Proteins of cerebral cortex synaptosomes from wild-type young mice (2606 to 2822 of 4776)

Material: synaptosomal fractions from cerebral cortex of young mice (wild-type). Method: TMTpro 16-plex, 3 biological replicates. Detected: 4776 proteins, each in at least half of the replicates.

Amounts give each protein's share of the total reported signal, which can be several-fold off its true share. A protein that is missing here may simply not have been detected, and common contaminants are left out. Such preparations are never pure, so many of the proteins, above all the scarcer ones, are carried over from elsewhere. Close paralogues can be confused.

| Symbol | Protein | Amount (ppm) | Usual location |
| --- | --- | --- | --- |
| Xrn1 | 5'-3' exoribonuclease 1 | 52 | cytoplasm |
| Kiaa1671 | Uncharacterized protein KIAA1671 | 52 |  |
| Pip5k1a | Phosphatidylinositol 4-phosphate 5-kinase type-1 alpha | 51 | cell membrane and cytoplasm |
| Tsnax | Translin-associated protein X | 51 | cytoplasm and perinuclear region |
| Tmco1 | Calcium load-activated calcium channel | 51 | endoplasmic reticulum and Golgi |
| Smcr8 | Guanine nucleotide exchange protein SMCR8 | 51 | cytoplasm and nucleus |
| Spryd4 | SPRY domain-containing protein 4 | 51 |  |
| Lypla2 | Acyl-protein thioesterase 2 | 51 | cytoplasm |
| Slc6a9 | Sodium- and chloride-dependent glycine transporter 1 | 51 | cell membrane |
| Abraxas2 | BRISC complex subunit Abraxas 2 | 51 | cytoplasm and nucleus |
| Tmem163 | Transmembrane protein 163 | 51 | cytoplasmic vesicle and secretory vesicle |
| Rtn4ip1 | NAD(P)H oxidoreductase RTN4IP1, mitochondrial | 51 | mitochondrion |
| Coq8a | Atypical kinase COQ8A, mitochondrial | 51 | mitochondrion |
| Shc3 | SHC-transforming protein 3 | 51 |  |
| Pip4k2c | Phosphatidylinositol 5-phosphate 4-kinase type-2 gamma | 51 | endoplasmic reticulum and cytoplasm |
| Selenos/Myh10 | Selenoprotein S | 51 | endoplasmic reticulum and cytoplasm |
| Stk24 | Serine/threonine-protein kinase 24 | 51 | cytoplasm and nucleus |
| Ankrd28 | Serine/threonine-protein phosphatase 6 regulatory ankyrin repeat subunit A | 51 | nucleus and nucleoplasm |
| Anxa3 | Annexin A3 | 51 |  |
| Osbpl6 | Oxysterol-binding protein-related protein 6 | 51 | nucleus and cytoplasm |
| Mtus2 | Microtubule-associated tumor suppressor candidate 2 homolog | 51 | cytoplasm and cytoskeleton |
| Tmem43 | Transmembrane protein 43 | 51 | endoplasmic reticulum and nucleus |
| Arxes2 | Adipocyte-related X-chromosome expressed sequence 2 | 51 | endoplasmic reticulum |
| Rpl10 | Large ribosomal subunit protein uL16 | 51 | cytoplasm |
| Fam177a1 | Protein FAM177A1 | 51 |  |
| Cpt2 | Carnitine O-palmitoyltransferase 2, mitochondrial | 51 | mitochondrion |
| Tmem126a | Transmembrane protein 126A | 51 | mitochondrion |
| Mfn1 | Mitofusin-1 | 51 | mitochondrion |
| Pspc1 | Paraspeckle component 1 | 51 | nucleus and nucleolus |
| Gpsm1 | G-protein-signaling modulator 1 | 51 | cytoplasm and cytosol |
| Mdp1 | Magnesium-dependent phosphatase 1 | 50 |  |
| Scn1b | Sodium channel regulatory subunit beta-1 | 50 | cell membrane and perikaryon |
| Gng3 | Guanine nucleotide-binding protein G(I)/G(S)/G(O) subunit gamma-3 | 50 | cell membrane |
| Gfm2 | Ribosome-releasing factor 2, mitochondrial | 50 | mitochondrion |
| Lrrc8c | Volume-regulated anion channel subunit LRRC8C | 50 | cell membrane and endoplasmic reticulum |
| Adgrl2 | Adhesion G protein-coupled receptor L2 | 50 | postsynaptic cell membrane |
| Cntn3 | Contactin-3 | 50 | cell membrane |
| Ccar2 | Cell cycle and apoptosis regulator protein 2 | 50 | nucleus and cytoplasm |
| Lima1 | LIM domain and actin-binding protein 1 | 50 | cytoplasm and cell junction |
| Drg1 | Developmentally-regulated GTP-binding protein 1 | 50 | nucleus and cytoplasm |
| Itga6 | Integrin alpha-6 | 50 | cell membrane |
| Sipa1 | Signal-induced proliferation-associated protein 1 | 50 | nucleus and cytoplasm |
| Ndel1 | Nuclear distribution protein nudE-like 1 | 50 | cytoplasm and cytoskeleton |
| Rictor | Rapamycin-insensitive companion of mTOR | 50 | cell membrane and endoplasmic reticulum |
| Tcp11l1 | T-complex protein 11-like protein 1 | 50 |  |
| Elmod1 | ELMO domain-containing protein 1 | 50 |  |
| Osbp2 | Oxysterol-binding protein 2 | 50 | membrane and cytoplasmic vesicle |
| Dcaf7 | DDB1- and CUL4-associated factor 7 | 50 | cytoplasm and nucleus |
| Eml4 | Echinoderm microtubule-associated protein-like 4 | 50 | cytoplasm and cytoskeleton |
| Tusc3 | Dolichyl-diphosphooligosaccharide--protein glycosyltransferase subunit TUSC3 | 50 | endoplasmic reticulum |
| Stxbp3 | Syntaxin-binding protein 3 | 50 | cytoplasm and cytosol |
| Sri | Sorcin | 50 | cytoplasm and sarcoplasmic reticulum membrane |
| Mrpl3 | Large ribosomal subunit protein uL3m | 50 | mitochondrion |
| Kcnj4 | Inward rectifier potassium channel 4 | 50 | cell membrane and postsynaptic cell membrane |
| Aifm3 | Apoptosis-inducing factor 3 | 50 | mitochondrion |
| Islr2 | Immunoglobulin superfamily containing leucine-rich repeat protein 2 | 49 | cell membrane |
| Usp46 | Ubiquitin carboxyl-terminal hydrolase 46 | 49 | cytoplasm |
| Ermn | Ermin | 49 | cytoplasm and cytoskeleton |
| Acp2 | Lysosomal acid phosphatase | 49 | lysosome |
| Scamp2 | Secretory carrier-associated membrane protein 2 | 49 | Golgi and recycling endosome membrane |
| Lrsam1 | E3 ubiquitin-protein ligase LRSAM1 | 49 | cytoplasm |
| Scn3b | Sodium channel regulatory subunit beta-3 | 49 | cell membrane |
| Sbds | Ribosome maturation protein SBDS | 49 | cytoplasm and nucleus |
| Snx18 | Sorting nexin-18 | 49 | endomembrane system and endosome membrane |
| Tomm20 | Mitochondrial import receptor subunit TOM20 homolog | 49 | mitochondrion |
| Gmpr2/Gmpr | GMP reductase 2 | 49 |  |
| Hsd11b1 | 11-beta-hydroxysteroid dehydrogenase 1 | 49 | endoplasmic reticulum |
| Tspan3 | Tetraspanin-3 | 49 | membrane |
| Palmd | Palmdelphin | 49 | cytoplasm and cell projection |
| Cd34 | Hematopoietic progenitor cell antigen CD34 | 49 | membrane |
| Hpcal1 | Hippocalcin-like protein 1 | 49 | membrane |
| Diablo | Diablo IAP-binding mitochondrial protein | 49 | mitochondrion and cytoplasm |
| Map2k7 | Dual specificity mitogen-activated protein kinase kinase 7 | 49 | nucleus and cytoplasm |
| Pithd1 | PITH domain-containing protein 1 | 49 | cytoplasm |
| Stx18 | Syntaxin-18 | 49 | endoplasmic reticulum and Golgi |
| Snrk | SNF-related serine/threonine-protein kinase | 49 | nucleus |
| Cux1 | Protein CASP | 49 | Golgi |
| Wasf3 | Actin-binding protein WASF3 | 49 | cytoplasm and cytoskeleton |
| Ptprg | Receptor-type tyrosine-protein phosphatase gamma | 48 | membrane |
| Coq3 | Ubiquinone biosynthesis O-methyltransferase, mitochondrial | 48 | mitochondrion |
| Adprs | ADP-ribosylhydrolase ARH3 | 48 | nucleus and cytoplasm |
| Uba6 | Ubiquitin-like modifier-activating enzyme 6 | 48 |  |
| Apba2 | Amyloid-beta A4 precursor protein-binding family A member 2 | 48 |  |
| Mtif2 | Translation initiation factor IF-2, mitochondrial | 48 | mitochondrion |
| Ppp1r16b | Protein phosphatase 1 regulatory inhibitor subunit 16B | 48 | cell membrane and nucleus |
| Erlin1 | Erlin-1 | 48 | endoplasmic reticulum |
| Lamtor1 | Ragulator complex protein LAMTOR1 | 48 | lysosome and late endosome membrane |
| Usp24 | Ubiquitin carboxyl-terminal hydrolase 24 | 48 |  |
| Gns | N-acetylglucosamine-6-sulfatase | 48 | lysosome |
| Ilk | Scaffold protein ILK | 48 | cell junction and focal adhesion |
| Rusf1 | RUS family member 1 | 48 | membrane |
| Amot | Angiomotin | 48 | cell junction and tight junction |
| Cbr3 | Carbonyl reductase [NADPH] 3 | 48 | cytoplasm |
| Cnr1 | Cannabinoid receptor 1 | 48 | cell membrane and mitochondrion |
| Clstn2/Clstn1 | Calsyntenin-2 | 48 | postsynaptic cell membrane and endoplasmic reticulum |
| Fgf12 | Fibroblast growth factor 12 | 48 | nucleus |
| Eif5b | Eukaryotic translation initiation factor 5B | 48 | cytoplasm |
| Gprasp1 | G-protein coupled receptor-associated sorting protein 1 | 48 | cytoplasm |
| Tmem106b | Transmembrane protein 106B | 48 | late endosome membrane and lysosome |
| Pars2 | Probable proline--tRNA ligase, mitochondrial | 48 | mitochondrion |
| Abcb9 | ABC-type oligopeptide transporter ABCB9 | 48 | lysosome |
| Plcxd3 | PI-PLC X domain-containing protein 3 | 48 | cytoplasm |
| Clvs2/Clvs1 | Clavesin-2 | 48 | Golgi and early endosome membrane |
| Gmpr | GMP reductase 1 | 47 |  |
| Cmbl | Carboxymethylenebutenolidase homolog | 47 | cytoplasm and cytosol |
| Unc80 | Protein unc-80 homolog | 47 | cell membrane and cell projection |
| Rbbp9 | Serine hydrolase RBBP9 | 47 |  |
| Atp6ap2 | Renin receptor | 47 | endoplasmic reticulum and lysosome |
| Gdpd5 | Glycerophosphodiester phosphodiesterase domain-containing protein 5 | 47 | endomembrane system and cytoplasm |
| Zw10 | Centromere/kinetochore protein zw10 homolog | 47 | cytoplasm and endoplasmic reticulum |
| Brox | BRO1 domain-containing protein BROX | 47 | nucleus |
| Ampd3 | AMP deaminase 3 | 47 |  |
| Pelo | Protein pelota homolog | 47 | cytoplasm |
| Timm22 | Mitochondrial import inner membrane translocase subunit Tim22 | 47 | mitochondrion |
| Hnrnph1 | Heterogeneous nuclear ribonucleoprotein H | 47 | nucleus and nucleoplasm |
| Sos1 | Son of sevenless homolog 1 | 47 |  |
| Ddhd1 | Phospholipase DDHD1 | 47 | cytoplasm |
| Carm1 | Histone-arginine methyltransferase CARM1 | 47 | nucleus and cytoplasm |
| Scn3a | Sodium channel protein type 3 subunit alpha | 47 | cell membrane and basal cell membrane |
| Tmem143 | Transmembrane protein 143 | 47 | membrane |
| Ruvbl1 | RuvB-like 1 | 47 | nucleus and nucleoplasm |
| Nmral1 | NmrA-like family domain-containing protein 1 | 47 | cytoplasm and perinuclear region |
| Akap7 | A-kinase anchor protein 7 isoform gamma | 47 | nucleus and cytoplasm |
| Rpl37a | Large ribosomal subunit protein eL43 | 47 | cytoplasm |
| Ralgapb | Ral GTPase-activating protein subunit beta | 47 |  |
| Pcdh19 | Protocadherin-19 | 47 | cell membrane |
| Tmcc3 | Transmembrane and coiled-coil domain protein 3 | 47 | endoplasmic reticulum |
| Lamtor2 | Ragulator complex protein LAMTOR2 | 47 | late endosome membrane and lysosome |
| Slc6a3 | Sodium-dependent dopamine transporter | 47 | cell membrane and cell projection |
| Ppie/Ppif | Peptidyl-prolyl cis-trans isomerase E | 47 | nucleus |
| Timm23 | Mitochondrial import inner membrane translocase subunit Tim23 | 47 | mitochondrion |
| Hectd1 | E3 ubiquitin-protein ligase HECTD1 | 47 |  |
| Bin2 | Bridging integrator 2 | 47 | cytoplasm and cell projection |
| Asic1 | Acid-sensing ion channel 1 | 46 | cell membrane and postsynaptic cell membrane |
| Mtcl2/Mtcl3/Mtcl1 | Microtubule cross-linking factor 2 | 46 | secreted and cytoplasm |
| Nalcn | Sodium leak channel NALCN | 46 | cell membrane |
| Chmp2a | Charged multivesicular body protein 2a | 46 | late endosome membrane and cytoplasm |
| Map7d2 | MAP7 domain-containing protein 2 | 46 | cytoplasm and cytoskeleton |
| Naga | Alpha-N-acetylgalactosaminidase | 46 | lysosome |
| Arhgef18 | Rho guanine nucleotide exchange factor 18 | 46 | cytoplasm and cytoskeleton |
| Rabl3 | Rab-like protein 3 | 46 |  |
| Rgs19/Rgs17/Rgs20 | Regulator of G-protein signaling 19 | 46 | membrane |
| Folh1 | Glutamate carboxypeptidase 2 | 46 | cell membrane |
| Phaf1 | Phagosome assembly factor 1 | 46 | cytoplasm and preautophagosomal structure |
| Stk26/Stk24/Stk25 | Serine/threonine-protein kinase 26 | 46 | cytoplasm and Golgi |
| Ate1 | Arginyl-tRNA--protein transferase 1 | 46 | nucleus and cytoplasm |
| Grid1 | Glutamate receptor ionotropic, delta-1 | 46 | postsynaptic cell membrane |
| Cryz | Quinone oxidoreductase | 46 | cytoplasm |
| Slc20a1 | Sodium-dependent phosphate transporter 1 | 46 | cell membrane |
| Zyg11b | Protein zyg-11 homolog B | 46 |  |
| Rnf141 | RING finger protein 141 | 46 | membrane |
| Grip1 | Glutamate receptor-interacting protein 1 | 46 | membrane and cytoplasmic vesicle |
| Ssr3 | Translocon-associated protein subunit gamma | 46 | endoplasmic reticulum |
| Ptprk | Receptor-type tyrosine-protein phosphatase kappa | 46 | membrane |
| Golga2 | Golgin subfamily A member 2 | 46 | Golgi and endoplasmic reticulum |
| Ddhd2 | Triacylglycerol hydrolase DDHD2 | 46 | cytoplasm and cytosol |
| Gopc | Golgi-associated PDZ and coiled-coil motif-containing protein | 46 | cytoplasm and Golgi |
| Ptdss1 | Phosphatidylserine synthase 1 | 46 | endoplasmic reticulum |
| Chp1 | Calcineurin B homologous protein 1 | 46 | nucleus and cytoplasm |
| Pdha2 | Pyruvate dehydrogenase E1 component subunit alpha, testis-specific form, mitochondrial | 46 | mitochondrion |
| Mtss2 | Protein MTSS 2 | 46 | cytoplasm and cell projection |
| Strip1 | Striatin-interacting protein 1 | 46 | cytoplasm |
| Babam2 | BRISC and BRCA1-A complex member 2 | 46 | cytoplasm and nucleus |
| Ndufa7 | NADH dehydrogenase [ubiquinone] 1 alpha subcomplex subunit 7 | 46 | mitochondrion |
| Kcnip4 | Kv channel-interacting protein 4 | 46 | cell membrane and cytoplasm |
| Tns3 | Tensin-3 | 46 | cell junction and focal adhesion |
| Prpf19 | Pre-mRNA-processing factor 19 | 46 | nucleus and nucleoplasm |
| Nit1 | Deaminated glutathione amidase | 45 | mitochondrion and cytoplasm |
| Luc7l | Putative RNA-binding protein Luc7-like 1 | 45 |  |
| Wdr81 | WD repeat-containing protein 81 | 45 | early endosome membrane and late endosome membrane |
| Mat2b | Methionine adenosyltransferase 2 subunit beta | 45 |  |
| Gsto1 | Glutathione S-transferase omega-1 | 45 | cytoplasm and cytosol |
| Gga3 | ADP-ribosylation factor-binding protein GGA3 | 45 | Golgi and endosome membrane |
| Tmem121b | Transmembrane protein 121B | 45 |  |
| Tmem186 | Transmembrane protein 186 | 45 | mitochondrion |
| Slc16a7 | Monocarboxylate transporter 2 | 45 | cell membrane and cytoplasm |
| Mon2 | Protein MON2 homolog | 45 | early endosome membrane |
| Myef2 | Myelin expression factor 2 | 45 | nucleus |
| Dars2 | Aspartate--tRNA ligase, mitochondrial | 45 | mitochondrion |
| Enoph1 | Enolase-phosphatase E1 | 45 | cytoplasm and nucleus |
| Cops7a | COP9 signalosome complex subunit 7a | 45 | cytoplasm and nucleus |
| Ddi2 | Protein DDI1 homolog 2 | 45 | cytoplasm and cytosol |
| Atp9b/Atp9a | Probable phospholipid-transporting ATPase IIB | 45 | Golgi |
| Galk1 | Galactokinase | 45 |  |
| Mrpl13 | Large ribosomal subunit protein uL13m | 45 | mitochondrion |
| Ptp4a1 | Protein tyrosine phosphatase type IVA 1 | 45 | cell membrane and early endosome |
| Eif3f | Eukaryotic translation initiation factor 3 subunit F | 45 | cytoplasm |
| Kcmf1 | E3 ubiquitin-protein ligase KCMF1 | 45 | cytoplasm and late endosome |
| Arpc1b | Actin-related protein 2/3 complex subunit 1B | 45 | cytoplasm and cytoskeleton |
| Rab22a | Ras-related protein Rab-22A | 45 | endosome membrane and cell membrane |
| Clcn6 | H(+)/Cl(-) exchange transporter 6 | 45 | late endosome membrane |
| Abcg2 | Broad substrate specificity ATP-binding cassette transporter ABCG2 | 45 | cell membrane and apical cell membrane |
| Tmed4 | Transmembrane emp24 domain-containing protein 4 | 45 | endoplasmic reticulum |
| Rps6ka2 | Ribosomal protein S6 kinase alpha-2 | 45 | nucleus and cytoplasm |
| Ogfr | Opioid growth factor receptor | 45 | cytoplasm and nucleus |
| Oxsm | 3-oxoacyl-[acyl-carrier-protein] synthase, mitochondrial | 45 | mitochondrion |
| Numb | Protein numb homolog | 45 | cell membrane and endosome membrane |
| Shisa9 | Protein shisa-9 | 45 | cell projection and dendritic spine membrane |
| Clip3 | CAP-Gly domain-containing linker protein 3 | 45 | cell membrane and cytoplasm |
| Thsd7a | Thrombospondin type-1 domain-containing protein 7A | 45 | cell membrane and cell projection |
| F3 | Tissue factor | 45 | membrane |
| Sec23ip | SEC23-interacting protein | 45 | cytoplasmic vesicle and copii-coated vesicle membrane |
| Clvs1 | Clavesin-1 | 45 | Golgi and early endosome membrane |
| Dhx15 | ATP-dependent RNA helicase DHX15 | 45 | nucleus and nucleolus |
| Prelid3a | PRELI domain containing protein 3A | 45 | mitochondrion |
| Nt5c2 | Cytosolic purine 5'-nucleotidase | 45 | cytoplasm and cytosol |
| Washc5 | WASH complex subunit 5 | 45 | cytoplasm and cytosol |
| Wasl | Actin nucleation-promoting factor WASL | 45 | cytoplasm and cytoskeleton |
| Get4 | Golgi to ER traffic protein 4 homolog | 44 | cytoplasm and cytosol |
| Kcnf1 | Voltage-gated potassium channel regulatory subunit KCNF1 | 44 | cell membrane |
| Rabgef1 | Rab5 GDP/GTP exchange factor | 44 | cytoplasm and early endosome |
| Maea | E3 ubiquitin-protein transferase MAEA | 44 | cytoplasm and nucleus |
| Slc23a2 | Solute carrier family 23 member 2 | 44 | cell membrane |
| Cluh | Clustered mitochondria protein homolog | 44 | cytoplasm and cytoplasmic granule |
| Garnl3 | GTPase-activating Rap/Ran-GAP domain-like protein 3 | 44 |  |
| Bpnt2 | Golgi-resident adenosine 3',5'-bisphosphate 3'-phosphatase | 44 | Golgi |
| Aacs | Acetoacetyl-CoA synthetase | 44 | cytoplasm and cytosol |